# Prevotella bryantii B14 proteome after 24 h growth with or without 20 µM monensin (1 to 231 of 693)

Prevotella bryantii B14 is a Gram-negative, anaerobic bacterium from the cow rumen that tolerates monensin better than many rumen microbes. Monensin is a polyether ionophore used as a cattle feed additive; it carries Na+, K+ and H+ across membranes and collapses cation gradients. Here batch cultures grown on glucose, maltose and cellobiose with 20 µM monensin were compared with untreated cultures after 24 h, using whole-cell protein extracts.

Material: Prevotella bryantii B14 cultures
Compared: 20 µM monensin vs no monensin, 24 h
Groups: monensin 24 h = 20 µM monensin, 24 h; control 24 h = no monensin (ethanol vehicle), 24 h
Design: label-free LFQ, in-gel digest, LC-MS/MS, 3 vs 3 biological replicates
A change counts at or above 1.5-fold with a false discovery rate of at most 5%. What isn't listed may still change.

Of 1046 proteins tested, 365 were higher and 328 lower in “monensin 24 h” than in “control 24 h”.

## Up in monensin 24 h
PBR_1411, NadR/Ttd14 AAA domain-containing protein; 70x
ribBA, Riboflavin biosynthesis protein RibBA; 58x
argH, Argininosuccinate lyase; 24x
rnr, Ribonuclease R; 23x
rnfC, Ion-translocating oxidoreductase complex subunit C; 22x
ispG, 4-hydroxy-3-methylbut-2-en-1-yl diphosphate synthase (flavodoxin); 21x
lon, Lon protease; 21x
PBR_2509, Aminopeptidase; 19x
hisC, Histidinol-phosphate aminotransferase; 19x
tsaD, tRNA N6-adenosine threonylcarbamoyltransferase; 19x
PBR_2579, Aspartate aminotransferase; 19x
trmE, tRNA modification GTPase MnmE; 18x
PBR_2257, Type I restriction enzyme endonuclease subunit; 16x
coaBC, Coenzyme A biosynthesis bifunctional protein CoaBC; 16x
recQ, DNA helicase RecQ; 13x
era, GTPase Era; 12x
PBR_1051, DUF3843 family protein; 10x
gltD, Glutamate synthase, small subunit; 10x
glmS, Glutamine--fructose-6-phosphate aminotransferase [isomerizing]; 10x
dapL, LL-diaminopimelate aminotransferase; 10x
PBR_1663, Alanine racemase; 9.5x
nadB, L-aspartate oxidase; 9.5x
PBR_1703, Flavodoxin-like fold domain-containing protein; 9.3x
PBR_1550, Histidine kinase; 8.9x
dxr, 1-deoxy-D-xylulose 5-phosphate reductoisomerase; 8.8x
PBR_1023, Uncharacterized protein; 8.8x
spoT, Guanosine-3,5-bis(Diphosphate) 3-pyrophosphohydrolase; 8.6x
PBR_2364, Hemolysin; 8.4x
PBR_2541, Ribonuclease, Rne/Rng family; 8.3x
PBR_0055, DNA topoisomerase (ATP-hydrolyzing); 8.3x
PBR_2567, FAD-dependent protein C-terminal domain-containing protein; 8.3x
hisD, Histidinol dehydrogenase; 8.2x
idsA, Polyprenyl synthetase; 8.2x
soj, SpoOJ regulator protein; 8.2x
dnaQ, Exonuclease; 8.1x
PBR_1217, Putative dead/deah box helicase domain protein; 8x
PBR_1488, Uncharacterized protein; 7.7x
PBR_0671, Transcriptional regulator, LuxR family domain protein; 7.7x
engA, GTPase Der; 7.5x
bioF, 8-amino-7-oxononanoate synthase; 7.2x
PBR_1818, Putative oxaloacetate decarboxylase; 7.2x
PBR_2859, Transcriptional regulator, LacI family; 7.1x
PBR_1682, Nucleotide modification associated domain-containing protein; 7x
secA, Protein translocase subunit SecA; 7x
PBR_2482, UDP-N-acetylglucosamine 2-epimerase; 6.9x
thiL, Thiamine-monophosphate kinase; 6.8x
A0A1H8YR68; 6.7x
obg, GTPase Obg; 6.6x
asnA, Aspartate--ammonia ligase; 6.3x
topA, DNA topoisomerase 1; 6.2x
ychF, Ribosome-binding ATPase YchF; 5.8x
murC, UDP-N-acetylmuramate--L-alanine ligase; 5.7x
PBR_1937, starch synthase; 5.7x
prfC, Peptide chain release factor 3; 5.6x
rho, Transcription termination factor Rho; 5.5x
fmt, Methionyl-tRNA formyltransferase; 5.5x
PBR_1702, Transcriptional regulator, MerR family; 5.5x
murE, UDP-N-acetylmuramoyl-L-alanyl-D-glutamate--2,6-diaminopimelate ligase; 5.5x
leuB, 3-isopropylmalate dehydrogenase; 5.5x
PBR_0682, Uncharacterized protein; 5.3x
rluB, Pseudouridine synthase B, ribosomal large subunit; 5.2x
PBR_2164, NADH-dependent butanol dehydrogenase A; 5x
PBR_0600, Transcriptional regulator, Crp/Fnr family; 5x
glyS, Glycine--tRNA ligase; 5x
PBR_2491, chorismate mutase; 4.9x
typA_1, 50S ribosomal subunit assembly factor BipA; 4.9x
PBR_1016, Xylulokinase; 4.8x
PBR_0523, Periplasmic component of efflux system; 4.8x
PBR_1274, Putative histidinol-phosphate aminotransferase; 4.7x

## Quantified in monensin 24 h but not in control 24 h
prtQ, Peptidase, U32 family; 3/3 replicates
dcp, Peptidyl-dipeptidase Dcp; 3/3 replicates
clpC, ATP-dependent Clp protease, ATP-binding subunit ClpC; 3/3 replicates
PBR_2107, Glutamate synthase; 3/3 replicates
udk, Uridine kinase; 3/3 replicates
PBR_2547, non-reducing end alpha-L-arabinofuranosidase; 3/3 replicates
trpD, Anthranilate phosphoribosyltransferase; 3/3 replicates
PBR_0764, Beta-galactosidase; 3/3 replicates
mutL, DNA mismatch repair protein MutL; 3/3 replicates
pulA, Pullulanase, type I; 3/3 replicates
PBR_2619, Uncharacterized protein; 3/3 replicates
PBR_0107, Cytoplasmic protein; 3/3 replicates
PBR_0353, Alpha-galactosidase; 3/3 replicates
PBR_2006, Uncharacterized protein; 3/3 replicates
PBR_0801, ABC transporter, ATP-binding protein; 3/3 replicates
yngK, YngK protein; 3/3 replicates
PBR_1376, ABC transporter, ATP-binding protein; 3/3 replicates
PBR_0692, Uncharacterized protein; 3/3 replicates
trmU, tRNA-uridine 2-sulfurtransferase; 3/3 replicates
metF, Methylenetetrahydrofolate reductase; 3/3 replicates
mutS_1, DNA mismatch repair protein MutS; 3/3 replicates
PBR_2153, Thiamine-phosphate pyrophosphorylase; 3/3 replicates
PBR_0618, Anthranilate synthase component 1; 3/3 replicates
ung, Uracil-DNA glycosylase; 3/3 replicates
menB, 1,4-dihydroxy-2-naphthoyl-CoA synthase; 3/3 replicates
PBR_0087, Putative lipoprotein; 3/3 replicates
PBR_2830, Transcriptional regulator, TetR family; 3/3 replicates
PBR_1739, DUF3822 domain-containing protein; 3/3 replicates
PBR_1722, non-reducing end alpha-L-arabinofuranosidase; 3/3 replicates
dnaX, DNA polymerase III subunit gamma/tau; 3/3 replicates
A0A1H9DC81; 3/3 replicates
PBR_2114, Tetratricopeptide repeat domain protein; 3/3 replicates
PBR_0481, FAH family protein; 3/3 replicates
PBR_0037, ATP-dependent RNA helicase, DEAD/DEAH box family; 3/3 replicates
PBR_2565, Proposed homoserine kinase; 3/3 replicates
PBR_2357, Acetylornithine deacetylase; 3/3 replicates
PBR_1786, S1 RNA binding domain protein; 3/3 replicates
polA, DNA polymerase I; 3/3 replicates
PBR_2132, Glycosyltransferase, group 2 family; 3/3 replicates
PBR_2490, Aminotransferase; 3/3 replicates
ftsK, Ftsk/spoiiie family protein; 3/3 replicates
PBR_2608, Radical SAM domain protein; 3/3 replicates
PBR_2837, DHH subfamily 1 protein; 3/3 replicates
dnaE, DNA polymerase III subunit alpha; 3/3 replicates
murB, UDP-N-acetylenolpyruvoylglucosamine reductase; 3/3 replicates
trpA, Tryptophan synthase alpha chain; 3/3 replicates
PBR_2712, Restriction endonuclease; 3/3 replicates
PBR_1210, ABC transporter, ATP-binding protein; 3/3 replicates
PBR_2141, tRNA/rRNA methyltransferase; 3/3 replicates
PBR_0562, Lipopolysaccharide core biosynthesis protein LpsA; 3/3 replicates
PBR_2446, Uncharacterized protein; 3/3 replicates
prmA, Ribosomal protein L11 methyltransferase; 3/3 replicates

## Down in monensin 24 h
PBR_0448, Outer membrane protein beta-barrel domain-containing protein; 43x
PBR_0862, Outer membrane protein beta-barrel domain-containing protein; 28x
PBR_0805, TonB-dependent receptor domain protein; 24x
PBR_2044, Putative DnaK suppressor protein; 17x
pdxS, Pyridoxal 5'-phosphate synthase subunit PdxS; 15x
PBR_0808, Uncharacterized protein; 11x
PBR_0368, B-1,4-endoglucanase; 11x
PBR_1968, Uncharacterized protein; 8.9x
PBR_1095, Putative lipoprotein; 8x
PBR_1732, Uncharacterized protein; 8x
PBR_2390, Putative membrane protein; 7.7x
PBR_0911, TonB-dependent receptor, plug; 7.1x
rpmC, Large ribosomal subunit protein uL29; 7x
PBR_0299, Putative outer membrane receptor; 6.9x
PBR_0434, Uncharacterized protein; 6.9x
PBR_0365, Putative lipoprotein; 6.8x
PBR_1205, Putative lipoprotein; 6.8x
PBR_2786, Outer membrane protein beta-barrel domain-containing protein; 6.7x
PBR_0366, Putative polygalacturonase; 6.6x
PBR_2165, Nucleic acid-binding domain protein; 6.5x
PBR_2166, OmpA-related protein; 6.4x
PBR_2310, DUF2795 domain-containing protein; 6.3x
PBR_0283, TonB-dependent receptor; 6.2x
PBR_0861, Putative lipoprotein; 6.2x
PBR_0363, TonB-dependent receptor, plug; 6.2x
PBR_1563, TonB-dependent receptor; 6x
PBR_0102, RagB/SusD domain protein; 6x
PBR_2280, Putative nuclease; 5.9x
PBR_1756, Uncharacterized protein; 5.7x
PBR_0153, Uncharacterized protein; 5.5x
A0A1H9KL67; 5.4x
rpsU, Small ribosomal subunit protein bS21; 5.3x
PBR_2748, YqeY family protein; 5.2x
trxA, Thioredoxin; 5.2x
PBR_0668, Putative lipoprotein; 5.2x
PBR_0437, Putative membrane protein; 5.2x
PBR_2272, TonB-dependent receptor, plug; 5.2x
PBR_1729, Uncharacterized protein; 5.1x
PBR_0354, Sialic acid-specific 9-O-acetylesterase; 5x
PBR_1803, Outer membrane protein beta-barrel domain-containing protein; 5x
PBR_0332, Outer membrane protein; 4.9x
panD, Aspartate 1-decarboxylase; 4.7x
PBR_0329, Type IV secretion system putative lipoprotein virB7; 4.7x
PBR_0667, Uncharacterized protein; 4.7x
PBR_0330, Outer membrane protein; 4.7x
PBR_1268, 3-deoxy-D-manno-octulosonate 8-phosphate phosphatase, YrbI family; 4.6x
PBR_0211, Glutaredoxin-related protein; 4.6x
PBR_1565, TonB-dependent receptor; 4.5x
frr, Ribosome-recycling factor; 4.5x
thiJ, ThiJ/PfpI family protein; 4.4x
PBR_0923, Uncharacterized protein; 4.4x
PBR_0691, Uncharacterized protein; 4.4x
PBR_1238, Putative lipoprotein; 4.4x
PBR_1092, Putative TonB-dependent outer membrane receptor protein; 4.3x
ompH_2, Cationic outer membrane protein OmpH; 4.3x
PBR_1931, TonB-dependent receptor domain protein; 4.3x
PBR_2624, Uncharacterized protein; 4.2x
PBR_1298, Transcriptional regulator, GntR family; 4.1x
PBR_0364, Putative lipoprotein; 4.1x
maa, Acetyltransferase; 4x
PBR_2796, Putative endoribonuclease L-PSP; 4x
PBR_0369, Beta-mannosidase; 3.9x
PBR_0131, Putative cation efflux system protein CzcC; 3.8x
PBR_0331, Outer membrane protein; 3.8x
PBR_0117, Peptidase family M49; 3.8x
PBR_1007, Uncharacterized protein; 3.8x
PBR_1733, RagB/SusD domain protein; 3.7x
PBR_0669, Thiol oxidoreductase; 3.7x

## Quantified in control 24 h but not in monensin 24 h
PBR_2575, Putative lipoprotein; 3/3 replicates
PBR_2389, Putative lipoprotein; 3/3 replicates
PBR_1093, Putative lipoprotein; 3/3 replicates
PBR_1091, Uncharacterized protein; 3/3 replicates
A0A1H9G8B0; 3/3 replicates
PBR_2752, Uncharacterized protein; 3/3 replicates
PBR_2885, DUF6850 domain-containing protein; 3/3 replicates
PBR_2363, Uncharacterized protein; 3/3 replicates
PBR_1094, Lipocalin-like domain-containing protein; 3/3 replicates
PBR_0181, TonB-dependent receptor, plug; 3/3 replicates
PBR_0903, Outer membrane protein beta-barrel domain-containing protein; 3/3 replicates
PBR_0342, Putative lipoprotein; 3/3 replicates
PBR_1614, Uncharacterized protein; 3/3 replicates
PBR_1641, Putative TonB dependent receptor; 3/3 replicates
PBR_0184, Putative lipoprotein; 3/3 replicates
PBR_0880, Conserved domain protein; 3/3 replicates
PBR_0430, Rubrerythrin subfamily protein; 3/3 replicates
A0A1H9DCY2; 3/3 replicates
PBR_0125, Outer membrane protein beta-barrel domain-containing protein; 3/3 replicates
PBR_1962, Uncharacterized protein; 3/3 replicates
PBR_2024, Uncharacterized protein; 3/3 replicates
coaD, Phosphopantetheine adenylyltransferase; 3/3 replicates
PBR_0183, Uncharacterized protein; 3/3 replicates
PBR_0101, Uncharacterized protein; 3/3 replicates
PBR_0373, Uncharacterized protein; 3/3 replicates
PBR_1295, Putative TonB dependent receptor; 3/3 replicates
PBR_1496, Putative lipoprotein; 3/3 replicates
PBR_0285, Putative xylanase; 3/3 replicates
rhaU, L-rhamnose mutarotase; 3/3 replicates
aroC, Chorismate synthase; 3/3 replicates
PBR_2084, Putative membrane protein; 3/3 replicates
PBR_0161, Uncharacterized protein; 3/3 replicates
PBR_1465, Putative lipoprotein; 3/3 replicates
A0A1H8ZX03; 3/3 replicates
PBR_2741, Spy-like protein; 3/3 replicates
PBR_2398, PepSY-associated TM helix domain protein; 3/3 replicates
PBR_1414, Negative regulator of murein hydrolase; 3/3 replicates
dedA, DedA family protein; 3/3 replicates
PBR_2140, Putative outer membrane protein, OMP85 family; 3/3 replicates
PBR_2083, TonB-dependent receptor, plug; 3/3 replicates
PBR_2085, Uncharacterized protein; 3/3 replicates
PBR_0970, 1-deoxy-D-xylulose-5-phosphate synthase; 3/3 replicates

Lower in treated cells are many outer membrane beta-barrel proteins, TonB-dependent receptors, SusD-like proteins and lipoproteins, which fits a remodelled cell surface. Higher are riboflavin, NAD, isoprenoid and amino acid biosynthesis enzymes, the Rnf ion-translocating complex subunit RnfC, the stringent-response enzyme SpoT and Lon protease. Monensin slows growth and fermentation, so part of the difference may reflect growth state rather than a direct drug effect.